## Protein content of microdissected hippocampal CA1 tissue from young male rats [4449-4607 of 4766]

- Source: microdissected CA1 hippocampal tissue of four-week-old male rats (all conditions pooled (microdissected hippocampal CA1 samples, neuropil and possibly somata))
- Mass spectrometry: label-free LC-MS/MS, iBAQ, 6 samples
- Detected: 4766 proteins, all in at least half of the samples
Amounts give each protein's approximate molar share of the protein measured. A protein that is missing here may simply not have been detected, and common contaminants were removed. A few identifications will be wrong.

| Rank | Gene name | Accession | Description | Share (ppm) | Detected in |
| --- | --- | --- | --- | --- | --- |
| 4449 | Vars2 | Q6MG21 | Valine--tRNA ligase, mitochondrial | 0.42 | 4/6 |
| 4450 | Lemd3 | F1LWZ8 | Inner nuclear membrane protein Man1 | 0.42 | 5/6 |
| 4451 | Miga1 | D4A5P3 | Mitoguardin 1 | 0.42 | 6/6 |
| 4452 | Tubgcp3 | A0A0G2JUU7 | Tubulin gamma complex component 3 | 0.42 | 6/6 |
| 4453 | Ttl | Q9QXJ0 | Tubulin--tyrosine ligase | 0.42 | 6/6 |
| 4454 | Kcnq5 | F1LY25 | Potassium voltage-gated channel subfamily Q member 5 | 0.42 | 3/6 |
| 4455 | Wwc1 | F1M6U0 | WW and C2 domain containing 1 | 0.41 | 5/6 |
| 4456 | Coq8b | Q6AY19 | Atypical kinase COQ8B, mitochondrial | 0.41 | 6/6 |
| 4457 | Rraga | Q63486 | Ras-related GTP-binding protein A | 0.41 | 3/6 |
| 4458 | Cenpe | D3ZV60 | Kinesin-like protein | 0.41 | 6/6 |
| 4459 | Abcf3 | Q66H39 | ATP-binding cassette sub-family F member 3 | 0.41 | 3/6 |
| 4460 | Stat2 | Q5XI26 | Signal transducer and activator of transcription | 0.41 | 6/6 |
| 4461 | Depdc5 | A0A0G2K6M8 | DEP domain containing 5, GATOR1 subcomplex subunit | 0.41 | 6/6 |
| 4462 | Kcnh3/Kcnh4/Kcnh8 | O89047 | Voltage-gated inwardly rectifying potassium channel KCNH3 | 0.41 | 6/6 |
| 4463 | Agps | Q9EQR2 | Alkyldihydroxyacetonephosphate synthase, peroxisomal | 0.41 | 3/6 |
| 4464 | Zfyve1 | D4A3T4 | Zinc finger FYVE domain-containing protein 1 | 0.41 | 5/6 |
| 4465 | Unk | D3ZV40 | Unk zinc finger | 0.41 | 6/6 |
| 4466 | Thg1l | Q5M965 | Probable tRNA(His) guanylyltransferase | 0.4 | 6/6 |
| 4467 | Ppp1r10 | O55000 | Serine/threonine-protein phosphatase 1 regulatory subunit 10 | 0.4 | 4/6 |
| 4468 | Pdzd8 | D3ZXY2 | PDZ domain-containing protein 8 | 0.4 | 6/6 |
| 4469 | Svep1 | P0C6B8 | Sushi, von Willebrand factor type A, EGF and pentraxin domain-containing protein 1 | 0.4 | 6/6 |
| 4470 | Pcdhgc3 | I6LBX8 | Protocadherin gamma-C3 | 0.4 | 6/6 |
| 4471 | Nccrp1 | D3ZQ18 | F-box only protein 50 | 0.4 | 3/6 |
| 4472 | Cwf19l1 | D3Z863 | CWF19-like protein 1 | 0.4 | 5/6 |
| 4473 | Nhsl1 | A0A0G2JZL4 | NHS-like 1 | 0.4 | 6/6 |
| 4474 | Disp2 | D3ZBZ6 | Protein dispatched homolog 2 | 0.39 | 6/6 |
| 4475 | Tnrc6b | F1LV37 | Trinucleotide repeat containing adaptor 6B | 0.39 | 6/6 |
| 4476 | Pigt | D4A604 | Phosphatidylinositol glycan anchor biosynthesis, class T | 0.39 | 3/6 |
| 4477 | Zhx3 | Q80Z36 | Zinc fingers and homeoboxes protein 3 | 0.39 | 4/6 |
| 4478 | Mta3 | A0A0G2JTK6 | Metastasis associated 1 family, member 3 | 0.39 | 3/6 |
| 4479 | Ankrd17 | D4A0B4 | Ankyrin repeat domain-containing protein 17 | 0.38 | 5/6 |
| 4480 | Ttc38 | D4ACL2 | Tetratricopeptide repeat protein 38 | 0.38 | 6/6 |
| 4481 | Yrdc | Q499R4 | Threonylcarbamoyl-AMP synthase | 0.38 | 4/6 |
| 4482 | Abhd1 | Q5RK23 | Protein ABHD1 | 0.38 | 5/6 |
| 4483 | Gucy1a1 | P19686 | Guanylate cyclase soluble subunit alpha-1 | 0.38 | 6/6 |
| 4484 | Tmem126b | B2RZD2 | Complex I assembly factor TMEM126B, mitochondrial | 0.38 | 4/6 |
| 4485 | Ssh2 | F1M4Q5 | protein-serine/threonine phosphatase | 0.38 | 6/6 |
| 4486 | Cog4 | D3ZZM3 | Conserved oligomeric Golgi complex subunit 4 | 0.38 | 3/6 |
| 4487 | Atp6v0a2 | Q2I6B1 | V-type proton ATPase subunit a | 0.37 | 4/6 |
| 4488 | Grik2 | P42260 | Glutamate receptor ionotropic, kainate 2 | 0.37 | 6/6 |
| 4489 | Rapgef1 | F1M8L9 | CRK SH3-binding GNRP | 0.37 | 6/6 |
| 4490 | Dhx36 | D4A2Z8 | ATP-dependent DNA/RNA helicase DHX36 | 0.37 | 5/6 |
| 4491 | Nup133 | D3Z8B2 | Nuclear pore complex protein Nup133 | 0.37 | 3/6 |
| 4492 | Cracd | D4A5F4 | Capping protein inhibiting regulator of actin dynamics | 0.37 | 6/6 |
| 4493 | Rnf31 | E9PU29 | RBR-type E3 ubiquitin transferase | 0.37 | 6/6 |
| 4494 | Itgb8 | D3ZP06 | Integrin beta | 0.36 | 6/6 |
| 4495 | Secisbp2l | D4A7V0 | SECIS binding protein 2-like | 0.36 | 6/6 |
| 4496 | Ap4m1 | Q2PWT8 | AP-4 complex subunit mu-1 | 0.36 | 4/6 |
| 4497 | Bnip1 | Q8VHI8 | Vesicle transport protein SEC20 | 0.36 | 5/6 |
| 4498 | Anks1a | A0A0G2K2G7 | Ankyrin repeat and sterile alpha motif domain containing 1A | 0.36 | 5/6 |
| 4499 | Ankh | P58366 | Mineralization regulator ANKH | 0.36 | 4/6 |
| 4500 | C13h1orf53 | B2RYR4 | Similar to novel protein | 0.36 | 4/6 |
| 4501 | Mnat1 | Q8CIR5 |  | 0.35 | 3/6 |
| 4502 | Mtmr3 | Q5PQT2 | Phosphatidylinositol-3,5-bisphosphate 3-phosphatase MTMR3 | 0.35 | 5/6 |
| 4503 | Unc45a | Q32PZ3 | Protein unc-45 homolog A | 0.35 | 5/6 |
| 4504 | Golga4 | Q5U4E6 | Golgin subfamily A member 4 | 0.35 | 5/6 |
| 4505 | Numa1 | F1LW91 | Nuclear mitotic apparatus protein 1 | 0.35 | 5/6 |
| 4506 | Sytl5 | Q812E4 | Synaptotagmin-like protein 5 | 0.35 | 6/6 |
| 4507 | Tmem135 | Q5U4F4 | Transmembrane protein 135 | 0.34 | 6/6 |
| 4508 | Hycc1 | D4AE31 | Hyccin PI4KA lipid kinase complex subunit 1 | 0.34 | 6/6 |
| 4509 | Man2a2 | A0A0G2JWG1 | Alpha-mannosidase | 0.34 | 3/6 |
| 4510 | Psmg2 | D3ZAQ4 | Proteasome assembly chaperone 2 | 0.34 | 6/6 |
| 4511 | Bmpr2 | F1LQC5 | Receptor protein serine/threonine kinase | 0.34 | 6/6 |
| 4512 | Vps41 | D3ZVH6 | Vacuolar protein sorting-associated protein 41 homolog | 0.34 | 6/6 |
| 4513 | Csmd2 | A0A0G2K6F2 | CUB and Sushi multiple domains 2 | 0.34 | 6/6 |
| 4514 | Nfat5 | D3ZGB1 | Nuclear factor of activated T-cells 5 | 0.34 | 6/6 |
| 4515 | Rnasel | Q80WM6 | 2',5'-oligoisoadenylate synthetase-dependent ribonuclease L | 0.34 | 6/6 |
| 4516 | Map4k2 | D3ZXB1 | Mitogen-activated protein kinase kinase kinase kinase | 0.33 | 6/6 |
| 4517 | Dpcd | Q6AYM4 | Protein DPCD | 0.33 | 6/6 |
| 4518 | Slco2b1 | Q9JHI3 | Solute carrier organic anion transporter family member 2B1 | 0.33 | 6/6 |
| 4519 | Carmil1 | F1M0N7 | Capping protein regulator and myosin 1 linker 1 | 0.33 | 6/6 |
| 4520 | Paf1 | Q4V886 | RNA polymerase II-associated factor 1 homolog | 0.33 | 4/6 |
| 4521 | Cyp4x1 | Q8K4D6 | Cytochrome P450 4X1 | 0.33 | 5/6 |
| 4522 | Smpd4 | F1MAK9 | Sphingomyelin phosphodiesterase 4 | 0.33 | 5/6 |
| 4523 | Cp | P13635 | Ceruloplasmin | 0.33 | 6/6 |
| 4524 | Aatk | D4ABZ3 | non-specific serine/threonine protein kinase | 0.32 | 6/6 |
| 4525 | Vxn | D3ZVT4 | Vexin | 0.32 | 4/6 |
| 4526 | Myo1d | Q63357 | Unconventional myosin-Id | 0.32 | 5/6 |
| 4527 | Ppip5k1 | P0C644 | Inositol hexakisphosphate and diphosphoinositol-pentakisphosphate kinase 1 | 0.32 | 6/6 |
| 4528 | Ksr2 | M0RBD3 | Kinase suppressor of ras 2 | 0.32 | 5/6 |
| 4529 | Cog3 | Q5XHZ8 | Conserved oligomeric Golgi complex subunit 3 | 0.32 | 6/6 |
| 4530 | Frmd4b | F1LZB7 | FERM domain containing 4B | 0.32 | 5/6 |
| 4531 | Tle3 | Q9JIT3 | Transducin-like enhancer protein 3 | 0.32 | 3/6 |
| 4532 | Rbm45 | Q8CFD1 | RNA-binding protein 45 | 0.31 | 4/6 |
| 4533 | Sowaha | A0A0G2K6W3 | Sosondowah ankyrin repeat domain family member A | 0.31 | 6/6 |
| 4534 | Csmd1 | E9PT92 | CUB and Sushi multiple domains 1 | 0.31 | 6/6 |
| 4535 | Lmtk2 | D3ZBH5 | Serine/threonine-protein kinase LMTK2 | 0.31 | 6/6 |
| 4536 | C5h8orf34 | D3ZPH6 | Similar to human chromosome 8 open reading frame 34 | 0.31 | 6/6 |
| 4537 | Lamp5 | Q5PPI4 | Lysosome-associated membrane glycoprotein 5 | 0.31 | 5/6 |
| 4538 | Fggy | Q5FVC3 | FGGY carbohydrate kinase domain-containing protein | 0.31 | 6/6 |
| 4539 | Trpc5 | Q8VD38 | Transient receptor potential cation channel subfamily C member 5 | 0.31 | 6/6 |
| 4540 | Napepld | Q769K2 | N-acyl-phosphatidylethanolamine-hydrolyzing phospholipase D | 0.3 | 6/6 |
| 4541 | Arhgef28 | P0C6P5 | Rho guanine nucleotide exchange factor 28 | 0.3 | 6/6 |
| 4542 | Irf2bp1 | D4AAZ8 | Interferon regulatory factor 2 binding protein 1 | 0.3 | 3/6 |
| 4543 | Ptpn12 | G3V7Q4 | Protein-tyrosine-phosphatase | 0.3 | 6/6 |
| 4544 | Dgkd | F1M5T2 | Diacylglycerol kinase | 0.3 | 6/6 |
| 4545 | Pikfyve | D3ZYT8 | 1-phosphatidylinositol 3-phosphate 5-kinase | 0.3 | 6/6 |
| 4546 | Usp25 | D4ACD3 | Ubiquitin carboxyl-terminal hydrolase | 0.3 | 6/6 |
| 4547 | Peak1 | D4A563 | Inactive tyrosine-protein kinase PEAK1 | 0.3 | 6/6 |
| 4548 | Herc1 | A0A0G2JTT6 | HECT and RLD domain containing E3 ubiquitin protein ligase family member 1 | 0.3 | 6/6 |
| 4549 | Dnah1 | Q63164 | Dynein axonemal heavy chain 1 | 0.29 | 5/6 |
| 4550 | Gpr155 | D3ZWM3 | G protein-coupled receptor 155 | 0.29 | 6/6 |
| 4551 | Rrs1 | A1A5P2 | Ribosome biogenesis regulatory protein homolog | 0.29 | 3/6 |
| 4552 | Cfh | F1M983 |  | 0.29 | 3/6 |
| 4553 | Plcd3 | D4A978 | Phosphoinositide phospholipase C | 0.29 | 5/6 |
| 4554 | Ubap1 | Q5XIS7 | Ubiquitin-associated protein 1 | 0.28 | 6/6 |
| 4555 | Rasgrp2 | P0C643 | RAS guanyl-releasing protein 2 | 0.28 | 6/6 |
| 4556 | Sntb1 | D3ZWC6 | Beta-1-syntrophin | 0.28 | 3/6 |
| 4557 | Ncoa3 | F1M8E5 | Nuclear receptor coactivator | 0.28 | 6/6 |
| 4558 | Zfr2 | D4A148 |  | 0.28 | 6/6 |
| 4559 | Gfm2 | Q5BJP6 | Ribosome-releasing factor 2, mitochondrial | 0.28 | 6/6 |
| 4560 | Mrpl45 | D4A104 | Large ribosomal subunit protein mL45 | 0.28 | 4/6 |
| 4561 | Plcb3 | Q99JE6 | 1-phosphatidylinositol 4,5-bisphosphate phosphodiesterase beta-3 | 0.28 | 5/6 |
| 4562 | Rsl1d1 | A0A0G2JY68 | Ribosomal L1 domain-containing protein 1 | 0.28 | 3/6 |
| 4563 | Pnpla6 | D3ZRF6 | Patatin-like phospholipase domain containing 6 | 0.28 | 6/6 |
| 4564 | Cit | E9PSL7 | Citron rho-interacting kinase | 0.27 | 6/6 |
| 4565 | Fut8 | Q6EV76 | Alpha-(1,6)-fucosyltransferase | 0.27 | 3/6 |
| 4566 | Impdh1 | D3ZLZ7 | Inosine-5'-monophosphate dehydrogenase 1 | 0.27 | 5/6 |
| 4567 | Shc1/Shc3 | Q5M824 | SHC-transforming protein 1 | 0.27 | 6/6 |
| 4568 | Cnnm3 | D4ACK7 | Metal transporter | 0.27 | 5/6 |
| 4569 | LOC100909750 | E9PT20 | Non-specific protein-tyrosine kinase | 0.27 | 6/6 |
| 4570 | Irf2bpl | Q5EIC4 | Probable E3 ubiquitin-protein ligase IRF2BPL | 0.27 | 3/6 |
| 4571 | Armc9 | A1A5P5 | LisH domain-containing protein ARMC9 | 0.27 | 6/6 |
| 4572 | Heatr5b | F1LST0 | HEAT repeat-containing protein 5B | 0.27 | 5/6 |
| 4573 | Fads1 | Q920R3 | Acyl-CoA (8-3)-desaturase | 0.26 | 4/6 |
| 4574 | Syvn1 | F7FG68 | RING-type E3 ubiquitin transferase | 0.26 | 3/6 |
| 4575 | Nos1ap | O54960 | Carboxyl-terminal PDZ ligand of neuronal nitric oxide synthase protein | 0.26 | 5/6 |
| 4576 | Cdk5r1 | P61810 | Cyclin-dependent kinase 5 activator 1 | 0.26 | 4/6 |
| 4577 | Adam9 | Q58GH6 | ADAM9 | 0.25 | 6/6 |
| 4578 | Cstf3 | F1M4W7 | Cleavage stimulation factor subunit 3 | 0.25 | 3/6 |
| 4579 | Gnpat | Q9ES71 | Dihydroxyacetone phosphate acyltransferase | 0.25 | 5/6 |
| 4580 | Cc2d1b | Q5FVK6 | Coiled-coil and C2 domain-containing protein 1B | 0.25 | 6/6 |
| 4581 | Myo1c | Q63355 | Unconventional myosin-Ic | 0.25 | 4/6 |
| 4582 | Pogz | D3ZV33 | Pogo transposable element with ZNF domain | 0.25 | 5/6 |
| 4583 | Ccdc120 | A0A0G2JUY5 | Coiled-coil domain containing 120 | 0.25 | 6/6 |
| 4584 | Pom121 | P52591 | Nuclear envelope pore membrane protein POM 121 | 0.25 | 3/6 |
| 4585 | Atxn1 | Q63540 | Ataxin-1 | 0.25 | 3/6 |
| 4586 | Sdr39u1 | D3ZYY0 | Short chain dehydrogenase/reductase family 39U, member 1 | 0.25 | 3/6 |
| 4587 | Parl | Q3B8P0 | Presenilin-associated rhomboid-like protein, mitochondrial | 0.25 | 5/6 |
| 4588 | Abcb6 | O70595 | ATP-binding cassette sub-family B member 6 | 0.24 | 4/6 |
| 4589 | Anapc1 | F1M801 | Anaphase promoting complex subunit 1 | 0.24 | 6/6 |
| 4590 | Igfbp4 | P21744 | Insulin-like growth factor-binding protein 4 | 0.24 | 6/6 |
| 4591 | Il1rapl1 | P59824 | Interleukin-1 receptor accessory protein-like 1 | 0.24 | 6/6 |
| 4592 | Slit2 | Q9WVC1 | Slit homolog 2 protein | 0.24 | 6/6 |
| 4593 | Gigyf1 | D3ZQJ3 | GRB10 interacting GYF protein 1 | 0.24 | 6/6 |
| 4594 | Ctcf | Q9R1D1 | Transcriptional repressor CTCF | 0.24 | 4/6 |
| 4595 | Cog1 | B5DFI1 | Conserved oligomeric Golgi complex subunit 1 | 0.24 | 4/6 |
| 4596 | Adnp | Q9JKL8 | Activity-dependent neuroprotector homeobox protein | 0.24 | 3/6 |
| 4597 | Slit3 | O88280 | Slit homolog 3 protein | 0.24 | 6/6 |
| 4598 | Scrib | D3ZWS0 | Protein scribble homolog | 0.24 | 6/6 |
| 4599 | Cntnap4 | F1M3J7 | Contactin associated protein family member 4 | 0.24 | 4/6 |
| 4600 | Uap1 | D3ZF39 | UDP-N-acetylglucosamine pyrophosphorylase 1 | 0.24 | 6/6 |
| 4601 | Gabrg1 | P23574 | Gamma-aminobutyric acid receptor subunit gamma-1 | 0.24 | 3/6 |
| 4602 | Eloa | Q63187 | Elongin-A | 0.23 | 4/6 |
| 4603 | Pds5b | Q6TRW4 | Sister chromatid cohesion protein PDS5 homolog B | 0.23 | 3/6 |
| 4604 | Pcdh8 | D3ZE55 | Protocadherin-8 | 0.23 | 6/6 |
| 4605 | Arsa | Q32KK2 | Arylsulfatase A | 0.23 | 5/6 |
| 4606 | Igdcc4 | F7EL93 | Immunoglobulin superfamily DCC subclass member 4 | 0.23 | 6/6 |
| 4607 | Mars2 | D4A9V7 | Methionine--tRNA ligase, mitochondrial | 0.23 | 4/6 |